**SERPINE3 – Serpin E3, Homo sapiens [A8MV23]**

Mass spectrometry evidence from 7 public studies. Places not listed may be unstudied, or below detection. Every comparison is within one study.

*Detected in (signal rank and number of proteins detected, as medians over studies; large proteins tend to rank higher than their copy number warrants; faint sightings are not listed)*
- retinal pigment epithelium  rank 570 of 7100 (1 study)
- aqueous humor  rank 350 of 940 (4 studies, 290 to 480)
- iPSC-derived retinal pigment epithelium  rank 2300 of 7600 (1 study)
- anterior lens capsule  rank 3700 of 5500 (1 study)

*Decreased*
- 12 h after enzymatic dissociation vs undissociated monolayer, in human induced pluripotent stem cell-derived retinal pigment epithelium monolayers: 3.8x (n=3)
- 48 h after enzymatic dissociation vs undissociated monolayer, in human induced pluripotent stem cell-derived retinal pigment epithelium monolayers: 4.6x (n=3)